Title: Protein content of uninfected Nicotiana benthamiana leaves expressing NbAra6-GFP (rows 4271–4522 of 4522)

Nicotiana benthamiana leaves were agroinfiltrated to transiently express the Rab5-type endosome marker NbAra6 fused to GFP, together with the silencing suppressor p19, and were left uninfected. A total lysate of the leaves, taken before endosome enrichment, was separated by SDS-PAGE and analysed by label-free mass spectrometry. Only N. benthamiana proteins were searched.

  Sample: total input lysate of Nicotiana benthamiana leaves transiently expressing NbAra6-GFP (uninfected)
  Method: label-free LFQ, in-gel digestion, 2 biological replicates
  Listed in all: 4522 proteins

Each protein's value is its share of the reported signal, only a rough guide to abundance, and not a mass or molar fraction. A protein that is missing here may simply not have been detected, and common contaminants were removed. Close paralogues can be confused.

  NbD021944.1, pentatricopeptide repeat-containing protein At1g26460, mitochondrial (XP_019266216.1) [1.2 ppm, seen in 1 of 2]
  NbE03060453.1, protein BTR1-like isoform X1 (XP_016507437.1) [1.2 ppm, seen in 1 of 2]
  NbD045307.1, developmentally-regulated G-protein 3 (XP_019233594.1) [1.2 ppm, seen in 1 of 2]
  NbD045764.1, ras-related protein RABA1d (XP_019237726.1) [1.2 ppm, seen in 1 of 2]
  NbE05066224.1, protein disulfide isomerase-like 1-6 (XP_019244095.1) [1.2 ppm, seen in 1 of 2]
  NbD049815.1, exopolygalacturonase-like isoform X1 (XP_016433099.1) [1.2 ppm, seen in 1 of 2]
  NbD040167.1, nuclear cap-binding protein subunit 1 isoform X2 (XP_009769869.1) [1.2 ppm, seen in 1 of 2]
  NbD029416.1, aspartate--tRNA ligase 2, cytoplasmic-like (XP_016478744.1) [1.2 ppm, seen in 1 of 2]
  NbD032188.1, beta-galactosidase 9-like isoform X2 (XP_016440874.1) [1.2 ppm, seen in 1 of 2]
  NbD005555.1, pyruvate, phosphate dikinase 2 isoform X1 (XP_016451591.1) [1.2 ppm, seen in 1 of 2]
  NbD006835.1, stearoyl-acyl carrier protein desaturase A (AIC36756.1) [1.2 ppm, seen in 1 of 2]
  NbD025969.1, lysM domain-containing GPI-anchored protein 1-like (XP_019228947.1) [1.2 ppm, seen in 1 of 2]
  NbD037352.1, Partial, crooked neck-like protein 1 (XP_016467894.1) [1.1 ppm, seen in 1 of 2]
  NbE03057094.1, lipoamide acyltransferase component of branched-chain alpha-keto acid dehydrogenase complex, mitochondrial isoform X1 (XP_009622172.1) [1.1 ppm, seen in 1 of 2]
  NbD040380.1, phosphoribosylamine--glycine ligase-like (XP_019262875.1) [1.1 ppm, seen in 1 of 2]
  NbD022277.1, glycine cleavage system H protein 2, mitochondrial-like (XP_016450580.1) [1.1 ppm, seen in 1 of 2]
  NbD038085.1, obg-like ATPase 1 (XP_016465090.1) [1.1 ppm, seen in 1 of 2]
  NbE05065552.1, putative 3,4-dihydroxy-2-butanone kinase (XP_016478821.1) [1.1 ppm, seen in 1 of 2]
  NbD043230.1, uncharacterized protein At2g23090-like (XP_019236907.1) [1.1 ppm, seen in 1 of 2]
  NbD028328.1, uncharacterized protein LOC109210634 isoform X1 (XP_019229629.1) [1.1 ppm, seen in 1 of 2]
  NbD020892.1, phosphatidylinositol 3,4,5-trisphosphate 3-phosphatase and protein-tyrosine-phosphatase PTEN2A (XP_019259618.1) [1.1 ppm, seen in 1 of 2]
  NbD009314.1, ribonuclease 2-like isoform X1 (XP_009767894.1) [1.1 ppm, seen in 1 of 2]
  NbD036964.1, UPF0481 protein At3g47200-like (XP_016464235.1) [1.1 ppm, seen in 1 of 2]
  NbE05063167.1, regulator of nonsense transcripts 1 homolog (XP_019228197.1) [1.1 ppm, seen in 1 of 2]
  NbD002432.1, cell wall integrity protein scw1-like (XP_016445836.1) [1.1 ppm, seen in 1 of 2]
  NbD030596.1, isoamylase 2, chloroplastic (XP_019231687.1) [1.1 ppm, seen in 1 of 2]
  NbD047216.1, methionine aminopeptidase 1A-like (XP_016444902.1) [1.1 ppm, seen in 1 of 2]
  NbD026986.1, protein EXPORTIN 1A-like (XP_019258213.1) [1.1 ppm, seen in 1 of 2]
  NbD025688.1, ribonuclease III domain-containing protein RNC1, chloroplastic-like isoform X1 (XP_016513398.1) [1.1 ppm, seen in 1 of 2]
  NbD010108.1, glutamate decarboxylase 4 (XP_016472095.1) [1.1 ppm, seen in 1 of 2]
  NbE03059596.1, uncharacterized protein LOC104232615 isoform X2 (XP_009784178.1) [1.1 ppm, seen in 1 of 2]
  NbE05066698.1, dihydrolipoyllysine-residue acetyltransferase component 1 of pyruvate dehydrogenase complex, mitochondrial (XP_019247382.1) [1.1 ppm, seen in 1 of 2]
  NbD040615.1, RNA-binding protein squid (XP_019246078.1) [1.1 ppm, seen in 1 of 2]
  NbD024337.1, LIM domain-containing protein WLIM1-like (XP_016507191.1) [1.1 ppm, seen in 1 of 2]
  NbD018904.1, Partial, probable protein phosphatase 2C 62 (XP_016513584.1) [1.1 ppm, seen in 1 of 2]
  NbE03054516.1, uncharacterized protein LOC109243293 (XP_019265745.1) [1.1 ppm, seen in 1 of 2]
  NbD016854.1, 4-coumarate--CoA ligase-like 7 (XP_016475356.1) [1.1 ppm, seen in 1 of 2]
  NbD052320.1, uncharacterized protein LOC104214136 isoform X2 (XP_009762070.1) [1.1 ppm, seen in 1 of 2]
  NbD015032.1, ABC transporter I family member 20-like (XP_016467350.1) [1.1 ppm, seen in 1 of 2]
  NbE05067390.1, nicalin-1-like isoform X1 (XP_016503780.1) [1.1 ppm, seen in 1 of 2]
  NbE03062346.1, uncharacterized protein LOC109208361 (XP_019227009.1) [1.1 ppm, seen in 1 of 2]
  NbD021739.1, glycine-rich RNA-binding protein 2, mitochondrial-like (XP_009608205.1) [1.1 ppm, seen in 1 of 2]
  NbD010022.1, pentatricopeptide repeat-containing protein At3g06430, chloroplastic (XP_019257461.1) [1 ppm, seen in 1 of 2]
  NbD024771.1, FAD synthase-like (XP_009760625.1) [1 ppm, seen in 1 of 2]
  NbD039302.1, plasma membrane ATPase 4 (XP_016474816.1) [1 ppm, seen in 1 of 2]
  NbE03056348.1, bifunctional dihydrofolate reductase-thymidylate synthase-like (XP_016470535.1) [1 ppm, seen in 1 of 2]
  NbD013055.1, eukaryotic translation initiation factor 2A (XP_019249916.1) [1 ppm, seen in 1 of 2]
  NbD009531.1, putative SERF-like protein (XP_016515781.1) [1 ppm, seen in 1 of 2]
  NbD045747.1, NHL repeat-containing protein 2-like (XP_016505981.1) [1 ppm, seen in 1 of 2]
  NbD034837.1, asparagine synthetase [glutamine-hydrolyzing]-like (XP_016468109.1) [1 ppm, seen in 1 of 2]
  NbE44073999.1, uncharacterized protein LOC107791192 isoform X2 (XP_016468694.1) [1 ppm, seen in 1 of 2]
  NbD036132.1, isocitrate dehydrogenase [1 ppm, seen in 1 of 2]
  NbD037262.1, uncharacterized protein LOC109208016 (XP_019226561.1) [1 ppm, seen in 1 of 2]
  NbD031611.1, UDP-sugar pyrophosphorylase (XP_019255731.1) [1 ppm, seen in 1 of 2]
  NbD010619.1, protein phosphatase 1 regulatory subunit pprA-like (XP_016478576.1) [1 ppm, seen in 1 of 2]
  NbE44069632.1, fe-S cluster assembly factor HCF101, chloroplastic-like (XP_016479991.1) [0.99 ppm, seen in 1 of 2]
  NbD004831.1, charged multivesicular body protein 5-like (XP_016470594.1) [0.99 ppm, seen in 1 of 2]
  NbD034859.1, ubiquitin-60S ribosomal protein L40 (XP_019239433.1) [0.98 ppm, seen in 1 of 2]
  NbD035909.1, protein TSS (XP_019258637.1) [0.98 ppm, seen in 1 of 2]
  NbD025064.1, glucose-6-phosphate 1-dehydrogenase, cytoplasmic isoform (XP_016514799.1) [0.98 ppm, seen in 1 of 2]
  NbD051362.1, uncharacterized protein LOC109231153 (XP_019252261.1) [0.97 ppm, seen in 1 of 2]
  NbE05064928.1, short-chain dehydrogenase/reductase 2b-like (XP_016473687.1) [0.97 ppm, seen in 1 of 2]
  NbD010363.1, DEAD-box ATP-dependent RNA helicase 50-like isoform X1 (XP_016470800.1) [0.97 ppm, seen in 1 of 2]
  NbD002707.1, anthocyanidin 3-O-glucosyltransferase 2-like (XP_016441426.1) [0.96 ppm, seen in 1 of 2]
  NbE03057504.1, probable alpha,alpha-trehalose-phosphate synthase [0.96 ppm, seen in 1 of 2]
  NbD012775.1, probable alpha,alpha-trehalose-phosphate synthase [0.96 ppm, seen in 1 of 2]
  NbD031441.1, cytochrome c oxidase copper chaperone 1-like (XP_019251693.1) [0.96 ppm, seen in 1 of 2]
  NbD025340.1, ATPase GET3-like (XP_016509305.1) [0.95 ppm, seen in 1 of 2]
  NbD051218.1, anamorsin homolog (XP_016469389.1) [0.95 ppm, seen in 1 of 2]
  NbD001468.1, 26S proteasome non-ATPase regulatory subunit 8 homolog A-like (XP_009629167.1) [0.95 ppm, seen in 1 of 2]
  NbD032622.1, probable carboxylesterase 17 (XP_019241733.1) [0.95 ppm, seen in 1 of 2]
  NbD016951.1, dynamin-related protein 1E-like (XP_019224350.1) [0.95 ppm, seen in 1 of 2]
  NbD041834.1, uncharacterized protein LOC109228717 (XP_019249442.1) [0.94 ppm, seen in 1 of 2]
  NbD039798.1, polyadenylate-binding protein 2-like (XP_019245133.1) [0.94 ppm, seen in 1 of 2]
  NbD005924.1, fimbrin-1-like (XP_016499307.1) [0.94 ppm, seen in 1 of 2]
  NbE03058260.1, D-amino-acid transaminase, chloroplastic-like isoform X1 (XP_016465914.1) [0.94 ppm, seen in 1 of 2]
  NbD011007.1, dnaJ protein ERDJ2A-like (XP_019234489.1) [0.94 ppm, seen in 1 of 2]
  NbD001240.1, uncharacterized protein LOC104243507 isoform X2 (XP_009797004.1) [0.93 ppm, seen in 1 of 2]
  NbD007408.1, F-box protein At2g02240-like (XP_019229240.1) [0.93 ppm, seen in 1 of 2]
  NbD031882.1, serine/threonine-protein phosphatase PP-X isozyme 2 (XP_019226794.1) [0.92 ppm, seen in 1 of 2]
  NbD039679.1, ABC transporter B family member 11-like (XP_019235177.1) [0.92 ppm, seen in 1 of 2]
  NbE03057998.1, uncharacterized protein LOC107801346 isoform X2 (XP_016480141.1) [0.92 ppm, seen in 1 of 2]
  NbD027714.1, ATP synthase subunit beta, mitochondrial (XP_019261587.1) [0.91 ppm, seen in 1 of 2]
  NbD029604.1, uncharacterized protein LOC107759096 (XP_016432454.1) [0.9 ppm, seen in 1 of 2]
  NbD016102.1, Partial, uncharacterized protein LOC109241286 (XP_019263556.1) [0.9 ppm, seen in 1 of 2]
  NbD018866.1, biogenesis of lysosome-related organelles complex 1 subunit 1-like (XP_016490196.1) [0.89 ppm, seen in 1 of 2]
  NbD022092.1, uncharacterized protein LOC104221143 isoform X1 (XP_009770438.1) [0.89 ppm, seen in 1 of 2]
  NbE05066709.1, putative protease Do-like 14 isoform X1 (XP_019265155.1) [0.89 ppm, seen in 1 of 2]
  NbD025668.1, uncharacterized protein LOC104235495 (XP_009787585.1) [0.89 ppm, seen in 1 of 2]
  NbD033133.1, probable acyl-activating enzyme 1, peroxisomal (XP_016500104.1) [0.88 ppm, seen in 1 of 2]
  NbD005128.1, uncharacterized protein At1g26090, chloroplastic-like isoform X3 (XP_016506060.1) [0.88 ppm, seen in 1 of 2]
  NbD028891.1, elicitor-responsive protein 1 isoform X1 (XP_018633393.1) [0.88 ppm, seen in 1 of 2]
  NbD030888.1, nudix hydrolase 2-like (XP_016499188.1) [0.87 ppm, seen in 1 of 2]
  NbE03053455.1, uncharacterized protein LOC107812803 (XP_016493460.1) [0.87 ppm, seen in 1 of 2]
  NbD018633.1, proteasome subunit alpha type-4-like (XP_016497616.1) [0.86 ppm, seen in 1 of 2]
  NbD007164.1, uncharacterized protein LOC104217264 isoform X2 (XP_009765761.1) [0.85 ppm, seen in 1 of 2]
  NbE03057934.1, RAN GTPase-activating protein 2-like (XP_019236019.1) [0.85 ppm, seen in 1 of 2]
  NbD032341.1, dihydropyrimidinase isoform X1 (XP_019254314.1) [0.85 ppm, seen in 1 of 2]
  NbE44070265.1, protein argonaute 2-like (XP_016474566.1) [0.85 ppm, seen in 1 of 2]
  NbD037463.1, COP9 signalosome complex subunit 5b-like (XP_016434486.1) [0.85 ppm, seen in 1 of 2]
  NbD027807.1, NADPH-dependent pterin aldehyde reductase-like isoform X2 (XP_018631271.1) [0.84 ppm, seen in 1 of 2]
  NbD040188.1, vacuolar protein sorting-associated protein 25 (XP_018624933.1) [0.84 ppm, seen in 1 of 2]
  NbD011087.1, homoserine dehydrogenase isoform X1 (XP_009799306.1) [0.83 ppm, seen in 1 of 2]
  NbE44069726.1, VHS domain-containing protein At3g16270-like (XP_016480933.1) [0.83 ppm, seen in 1 of 2]
  NbD020302.1, uncharacterized protein LOC109232313 (XP_019253588.1) [0.83 ppm, seen in 1 of 2]
  NbE05065794.1, myosin-17-like (XP_016439929.1) [0.82 ppm, seen in 1 of 2]
  NbD041099.1, 1-aminocyclopropane-1-carboxylate oxidase homolog 1-like (XP_009784072.1) [0.82 ppm, seen in 1 of 2]
  NbD015377.1, uncharacterized protein LOC107781097 isoform X1 (XP_016457221.1) [0.81 ppm, seen in 1 of 2]
  NbE05063969.1, Partial, ornithine aminotransferase, mitochondrial-like (XP_016456334.1) [0.81 ppm, seen in 1 of 2]
  NbE03058058.1, Partial, zinc finger CCCH domain-containing protein 11-like isoform X2 (XP_016463307.1) [0.81 ppm, seen in 1 of 2]
  NbD050177.1, COP9 signalosome complex subunit 1 (XP_009782446.1) [0.8 ppm, seen in 1 of 2]
  NbD019904.1, phosphoglucomutase, cytoplasmic-like isoform X1 (XP_019249948.1) [0.8 ppm, seen in 1 of 2]
  NbD000372.1, XIAP-associated factor 1-like (XP_019252052.1) [0.8 ppm, seen in 1 of 2]
  NbD052909.1, uncharacterized protein LOC109240313 (XP_019262480.1) [0.8 ppm, seen in 1 of 2]
  NbD050394.1, glutamine-dependent NAD( ) synthetase (XP_019252297.1) [0.79 ppm, seen in 1 of 2]
  NbD009916.1, glutamyl-tRNA(Gln) amidotransferase subunit B, chloroplastic/mitochondrial (XP_019253698.1) [0.79 ppm, seen in 1 of 2]
  NbD015259.1, caffeoylshikimate esterase-like (XP_016456598.1) [0.79 ppm, seen in 1 of 2]
  NbD051540.1, methionyl-tRNA formyltransferase-like isoform X1 (XP_016514405.1) [0.79 ppm, seen in 1 of 2]
  NbD051442.1, hydroquinone glucosyltransferase-like (XP_019229005.1) [0.78 ppm, seen in 1 of 2]
  NbE05065069.1, translation initiation factor IF-2, chloroplastic-like (XP_016514188.1) [0.77 ppm, seen in 1 of 2]
  NbD027169.1, nifU-like protein 3, chloroplastic isoform X1 (XP_016472160.1) [0.77 ppm, seen in 1 of 2]
  NbE03059498.1, heat shock 70 kDa protein 17 (XP_009757679.1) [0.76 ppm, seen in 1 of 2]
  NbD003299.1, nicotianamine synthase (XP_019242876.1) [0.76 ppm, seen in 1 of 2]
  NbD033390.1, carbamoyl-phosphate synthase small chain, chloroplastic (XP_019230362.1) [0.74 ppm, seen in 1 of 2]
  NbD031508.1, cytochrome b5 (XP_019231364.1) [0.74 ppm, seen in 1 of 2]
  NbD005801.1, DNA ligase 1 (XP_009785898.1) [0.73 ppm, seen in 1 of 2]
  NbD043292.1, uncharacterized protein LOC104243986 (XP_009797576.1) [0.73 ppm, seen in 1 of 2]
  NbD026268.1, pentatricopeptide repeat-containing protein At3g49240 (XP_019229378.1) [0.73 ppm, seen in 1 of 2]
  NbD029664.1, RNA-binding KH domain-containing protein PEPPER-like (XP_016508855.1) [0.71 ppm, seen in 1 of 2]
  NbD051114.1, plasma membrane ATPase 1-like (XP_009799962.1) [0.71 ppm, seen in 1 of 2]
  NbD048739.1, ras-related protein RABA5b-like (XP_016454437.1) [0.71 ppm, seen in 1 of 2]
  NbD022646.1, probable proteasome inhibitor (XP_016503498.1) [0.71 ppm, seen in 1 of 2]
  NbD018544.1, 12-oxophytodienoate reductase 3 (XP_019256011.1) [0.7 ppm, seen in 1 of 2]
  NbE05064812.1, magnesium-chelatase subunit ChlH, chloroplastic-like (XP_016469478.1) [0.7 ppm, seen in 1 of 2]
  NbD050214.1, ubiquitin-fold modifier-conjugating enzyme 1 (XP_019254365.1) [0.69 ppm, seen in 1 of 2]
  NbE03059339.1, COP9 signalosome complex subunit 3 (XP_019225766.1) [0.69 ppm, seen in 1 of 2]
  NbD038972.1, protein SPIRAL1-like 1 (XP_019226041.1) [0.68 ppm, seen in 1 of 2]
  NbE03054463.1, conserved oligomeric Golgi complex subunit 1 (XP_019240785.1) [0.68 ppm, seen in 1 of 2]
  NbE05063043.1, zinc finger CCCH domain-containing protein 14-like (XP_016477421.1) [0.67 ppm, seen in 1 of 2]
  NbE03058507.1, cytokinin riboside 5-monophosphate phosphoribohydrolase LOG1-like isoform X1 (XP_016454555.1) [0.67 ppm, seen in 1 of 2]
  NbD025818.1, stomatin-like protein 2, mitochondrial (XP_016458962.1) [0.67 ppm, seen in 1 of 2]
  NbD020391.1, NADH dehydrogenase subunit 1 (plastid) (NP_054562.1) [0.67 ppm, seen in 1 of 2]
  NbD046287.1, DNA damage-binding protein 1 isoform X2 (XP_009803985.1) [0.67 ppm, seen in 1 of 2]
  NbD011094.1, translation initiation factor eIF-2B subunit gamma (XP_019261230.1) [0.66 ppm, seen in 1 of 2]
  NbD022007.1, uncharacterized protein LOC107816749 (XP_016497972.1) [0.66 ppm, seen in 1 of 2]
  NbD019495.1, Partial, Ycf2 (plastid) (NP_054575.1) [0.66 ppm, seen in 1 of 2]
  NbD046047.1, uncharacterized protein LOC107824885 (XP_016507178.1) [0.65 ppm, seen in 1 of 2]
  NbD022164.1, glycine-rich protein-like (XP_016468818.1) [0.65 ppm, seen in 1 of 2]
  NbD046262.1, dnaJ homolog subfamily C member 2 (XP_019254489.1) [0.64 ppm, seen in 1 of 2]
  NbD015376.1, protein YLS3-like (XP_016457224.1) [0.64 ppm, seen in 1 of 2]
  NbE03059819.1, patellin-3-like (XP_009617344.1) [0.64 ppm, seen in 1 of 2]
  NbD020266.1, cytochrome P450 71A1-like (XP_016505274.1) [0.63 ppm, seen in 1 of 2]
  NbD001625.1, methyl-CpG-binding domain-containing protein 11-like (XP_016515480.1) [0.63 ppm, seen in 1 of 2]
  NbD051357.1, inosine triphosphate pyrophosphatase (XP_009593548.1) [0.63 ppm, seen in 1 of 2]
  NbE03060512.1, cleavage and polyadenylation specificity factor subunit 3-I (XP_009629297.1) [0.62 ppm, seen in 1 of 2]
  NbE03053440.1, 26S proteasome non-ATPase regulatory subunit 12 homolog A-like (XP_016516015.1) [0.62 ppm, seen in 1 of 2]
  NbD004176.1, maspardin (XP_019243186.1) [0.62 ppm, seen in 1 of 2]
  NbD023502.1, methionine--tRNA ligase, cytoplasmic-like (XP_019255703.1) [0.61 ppm, seen in 1 of 2]
  NbD035959.1, Partial, uncharacterized N-acetyltransferase p20-like isoform X1 (XP_016481242.1) [0.6 ppm, seen in 1 of 2]
  NbE05066916.1, eukaryotic translation initiation factor 4G isoform X3 (XP_019244889.1) [0.6 ppm, seen in 1 of 2]
  NbD031254.1, 3beta-hydroxysteroid-dehydrogenase/decarboxylase-like (XP_016494997.1) [0.6 ppm, seen in 1 of 2]
  NbD001070.1, kxDL motif-containing protein 1-like (XP_016487794.1) [0.6 ppm, seen in 1 of 2]
  NbE05067460.1, protein disulfide isomerase-like 1-6 (XP_019244095.1) [0.59 ppm, seen in 1 of 2]
  NbD004483.1, 39S ribosomal protein L41-A, mitochondrial-like isoform X1 (XP_019225593.1) [0.59 ppm, seen in 1 of 2]
  NbD015288.1, serine/threonine-protein kinase SRK2A-like (XP_018632104.1) [0.58 ppm, seen in 1 of 2]
  NbE05064916.1, uncharacterized protein LOC104104515 (XP_009610916.1) [0.57 ppm, seen in 1 of 2]
  NbD041454.1, uncharacterized protein ycf45 (XP_019229042.1) [0.56 ppm, seen in 1 of 2]
  NbE05065529.1, protein transport protein SEC24-like (XP_016442297.1) [0.56 ppm, seen in 1 of 2]
  NbD045918.1, bifunctional epoxide hydrolase 2-like isoform X1 (XP_009802438.1) [0.56 ppm, seen in 1 of 2]
  NbD025461.1, UDP-N-acetylglucosamine diphosphorylase 1 (XP_009772440.1) [0.55 ppm, seen in 1 of 2]
  NbE03056666.1, universal stress protein PHOS32-like (XP_009608133.1) [0.53 ppm, seen in 1 of 2]
  NbE05067061.1, ubiquitin-like domain-containing CTD phosphatase (XP_016469072.1) [0.53 ppm, seen in 1 of 2]
  NbD014356.1, uncharacterized protein LOC109217644 (XP_019237452.1) [0.52 ppm, seen in 1 of 2]
  NbD000101.1, Partial, eukaryotic translation initiation factor 3 subunit D-like (XP_009627997.1) [0.51 ppm, seen in 1 of 2]
  NbD003490.1, probable beta-D-xylosidase 6 (XP_016465710.1) [0.51 ppm, seen in 1 of 2]
  NbD014911.1, protein SIEVE ELEMENT OCCLUSION B-like (XP_016467880.1) [0.5 ppm, seen in 1 of 2]
  NbD041591.1, uncharacterized protein LOC109210731 (XP_019229733.1) [0.5 ppm, seen in 1 of 2]
  NbE44070541.1, uncharacterized protein LOC109223927 isoform X3 (XP_019243967.1) [0.5 ppm, seen in 1 of 2]
  NbE03054656.1, serine--tRNA ligase, chloroplastic/mitochondrial isoform X1 (XP_009623908.1) [0.49 ppm, seen in 1 of 2]
  NbD020400.1, RING-box protein 1a-like (XP_016461287.1) [0.49 ppm, seen in 1 of 2]
  NbD000076.1, Partial, coiled-coil domain-containing protein 124-like (XP_019267473.1) [0.49 ppm, seen in 1 of 2]
  NbD031381.2, Partial, long chain acyl-CoA synthetase 4-like (XP_016474029.1) [0.49 ppm, seen in 1 of 2]
  NbD025933.1, beta-hexosaminidase 1 (ANW86204.1) [0.48 ppm, seen in 1 of 2]
  NbD022868.1, Partial, tyrosine aminotransferase-like (XP_019247924.1) [0.47 ppm, seen in 1 of 2]
  NbD003612.1, auxin-repressed 12.5 kDa protein-like (XP_016472545.1) [0.47 ppm, seen in 1 of 2]
  NbD026090.1, histone H1-like isoform X3 (XP_016462346.1) [0.46 ppm, seen in 1 of 2]
  NbD013225.1, uncharacterized protein LOC104210129 (XP_009757242.1) [0.46 ppm, seen in 1 of 2]
  NbD002233.1, uncharacterized protein LOC109228751 (XP_019249489.1) [0.44 ppm, seen in 1 of 2]
  NbD012763.1, nuclear pore complex protein Nup93b (BAO49700.1) [0.44 ppm, seen in 1 of 2]
  NbE03057810.1, Partial, acyl-CoA-binding domain-containing protein 1-like (XP_016445941.1) [0.44 ppm, seen in 1 of 2]
  NbD014085.1, 3-ketodihydrosphingosine reductase-like (XP_016441456.1) [0.44 ppm, seen in 1 of 2]
  NbD045459.1, anthranilate synthase beta subunit 1, chloroplastic-like (XP_009619150.1) [0.44 ppm, seen in 1 of 2]
  NbD051820.1, 60S ribosomal protein L7a-2-like (XP_019231092.1) [0.43 ppm, seen in 1 of 2]
  NbE44073927.1, plant UBX domain-containing protein 8-like isoform X3 (XP_016477886.1) [0.43 ppm, seen in 1 of 2]
  NbD053073.1, chlorophyll a-b binding protein 50, chloroplastic-like (XP_009782921.1) [0.42 ppm, seen in 1 of 2]
  NbD006615.1, expansin-like A2 (XP_019228247.1) [0.42 ppm, seen in 1 of 2]
  NbD004543.1, carbamoyl-phosphate synthase large chain, chloroplastic-like (XP_009758475.1) [0.41 ppm, seen in 1 of 2]
  NbD022650.1, probable glutathione S-transferase (XP_016481741.1) [0.41 ppm, seen in 1 of 2]
  NbD009062.1, blue-light photoreceptor PHR2-like (XP_016433586.1) [0.41 ppm, seen in 1 of 2]
  NbD047051.1, nardilysin isoform X1 (XP_009779932.1) [0.41 ppm, seen in 1 of 2]
  NbE05066265.1, uncharacterized protein At3g03773 isoform X1 (XP_018629955.1) [0.41 ppm, seen in 1 of 2]
  NbD010760.1, protein farnesyltransferase/geranylgeranyltransferase type-1 subunit alpha (XP_009781247.1) [0.4 ppm, seen in 1 of 2]
  NbD019144.1, NEDD8-activating enzyme E1 regulatory subunit AXR1-like isoform X1 (XP_009609546.2) [0.4 ppm, seen in 1 of 2]
  NbD033932.1, probable signal peptidase complex subunit 1 isoform X1 (XP_016465172.1) [0.4 ppm, seen in 1 of 2]
  NbD017543.1, glutathione transferase GST 23-like (XP_016497246.1) [0.38 ppm, seen in 1 of 2]
  NbD028495.1, pyrrolidone-carboxylate peptidase-like (XP_016473500.1) [0.37 ppm, seen in 1 of 2]
  NbD026379.1, UTP--glucose-1-phosphate uridylyltransferase-like (XP_016501068.1) [0.37 ppm, seen in 1 of 2]
  NbD037387.1, pentatricopeptide repeat-containing protein At4g38150-like (XP_019223629.1) [0.37 ppm, seen in 1 of 2]
  NbD021862.1, probable leucine-rich repeat receptor-like protein kinase At5g49770 isoform X2 (XP_019266170.1) [0.35 ppm, seen in 1 of 2]
  NbD012053.1, NEDD8-activating enzyme E1 catalytic subunit (XP_016491848.1) [0.34 ppm, seen in 1 of 2]
  NbE44069156.1, Partial, cell division cycle 5-like protein (XP_009631530.1) [0.33 ppm, seen in 1 of 2]
  NbD035623.1, uncharacterized protein LOC109207941 isoform X1 (XP_019226484.1) [0.32 ppm, seen in 1 of 2]
  NbD042363.1, uncharacterized protein LOC107827987 (XP_016510717.1) [0.31 ppm, seen in 1 of 2]
  NbD049375.1, branchpoint-bridging protein-like (XP_016454608.1) [0.31 ppm, seen in 1 of 2]
  NbE44072864.1, aldehyde dehydrogenase family 2 member C4 isoform X1 (XP_019246855.1) [0.31 ppm, seen in 1 of 2]
  NbD013424.1, uncharacterized protein LOC107799351 (XP_016477945.1) [0.3 ppm, seen in 1 of 2]
  NbD045894.1, serine/threonine-protein kinase STY8-like isoform X1 (XP_018624707.1) [0.3 ppm, seen in 1 of 2]
  NbD038789.1, probable leucine-rich repeat receptor-like protein kinase At1g35710, partial (XP_009775965.1) [0.3 ppm, seen in 1 of 2]
  NbD047898.1, asparagine synthetase [glutamine-hydrolyzing]-like (XP_016496738.1) [0.3 ppm, seen in 1 of 2]
  NbE03061318.1, L-galactose dehydrogenase (XP_019232952.1) [0.27 ppm, seen in 1 of 2]
  NbE03057304.1, serine/threonine-protein kinase pakA-like (XP_009765251.1) [0.27 ppm, seen in 1 of 2]
  NbD038376.1, subtilisin-like protease SBT2.5 (XP_016472700.1) [0.27 ppm, seen in 1 of 2]
  NbD041365.1, heat shock 70 kDa protein 15-like (XP_019248064.1) [0.26 ppm, seen in 1 of 2]
  NbD020657.1, UDP-glycosyltransferase 71K1-like (XP_016475119.1) [0.26 ppm, seen in 1 of 2]
  NbD009439.1, uncharacterized protein LOC107830735 (XP_016513852.1) [0.25 ppm, seen in 1 of 2]
  NbE44072881.1, casein kinase 1-like protein 1 (XP_019249160.1) [0.25 ppm, seen in 1 of 2]
  NbD037784.1, UDP-glycosyltransferase 73C2-like (XP_016435335.1) [0.24 ppm, seen in 1 of 2]
  NbD010605.1, uncharacterized protein LOC109221040 (XP_019241045.1) [0.24 ppm, seen in 1 of 2]
  NbD015598.1, uncharacterized protein LOC109214258 isoform X1 (XP_019233699.1) [0.23 ppm, seen in 1 of 2]
  NbD043001.1, AP-1 complex subunit gamma-2-like isoform X1 (XP_016491052.1) [0.23 ppm, seen in 1 of 2]
  NbE03059680.1, WD repeat-containing protein 48 (XP_019239607.1) [0.23 ppm, seen in 1 of 2]
  NbD053068.1, nitrate reductase 2 (BAE96752.1) [0.22 ppm, seen in 1 of 2]
  NbE05063462.1, nuclear pore complex protein TPRa (BAO49711.1) [0.21 ppm, seen in 1 of 2]
  NbD005917.1, uncharacterized protein LOC107758913 (XP_016432247.1) [0.21 ppm, seen in 1 of 2]
  NbD043701.1, sterol 14-demethylase-like (XP_016454824.1) [0.21 ppm, seen in 1 of 2]
  NbE05068732.1, putative mediator of RNA polymerase II transcription subunit 8 (XP_009774156.1) [0.21 ppm, seen in 1 of 2]
  NbE03054389.1, ethylene-insensitive protein 2 (XP_019257244.1) [0.2 ppm, seen in 1 of 2]
  NbD042589.1, NADPH:adrenodoxin oxidoreductase, mitochondrial isoform X1 (XP_009779224.1) [0.19 ppm, seen in 1 of 2]
  NbD044926.1, putative uridine kinase C227.14 isoform X1 (XP_009589138.1) [0.16 ppm, seen in 1 of 2]
  NbD045193.1, Partial, pentatricopeptide repeat-containing protein At2g15690-like (XP_009772539.1) [0.15 ppm, seen in 1 of 2]
  NbD019883.1, nicalin-1-like (XP_019236091.1) [0.14 ppm, seen in 1 of 2]
  NbD002877.1, beta-glucosidase BoGH3B-like isoform X1 (XP_016439682.1) [0.14 ppm, seen in 1 of 2]
  NbE03061881.1, root phototropism protein 2-like (XP_016478257.1) [0.13 ppm, seen in 1 of 2]
  NbE44073444.1, nudix hydrolase 19, chloroplastic (XP_019224246.1) [0.12 ppm, seen in 1 of 2]
  NbD043046.1, uncharacterized protein LOC109211589 isoform X1 (XP_019230685.1) [0.12 ppm, seen in 1 of 2]
  NbD051049.1, uncharacterized acetyltransferase At3g50280-like (XP_009782781.1) [0.11 ppm, seen in 1 of 2]
  NbD027664.1, protein PXR1-like (XP_019225218.1) [0.11 ppm, seen in 1 of 2]
  NbD007620.1, cytochrome P450 CYP736A12-like (XP_009615258.1) [0.098 ppm, seen in 1 of 2]
  NbE03056750.1, conserved oligomeric Golgi complex subunit 4 (XP_019255809.1) [0.093 ppm, seen in 1 of 2]
  NbD008620.1, protein RRC1-like isoform X1 (XP_016463011.1) [0.09 ppm, seen in 1 of 2]
  NbD046647.1, SUMO-activating enzyme subunit 2 (XP_009765006.1) [0.08 ppm, seen in 1 of 2]
  NbD035966.1, ATP sulfurylase 1, chloroplastic-like (XP_009596617.1) [0.045 ppm, seen in 1 of 2]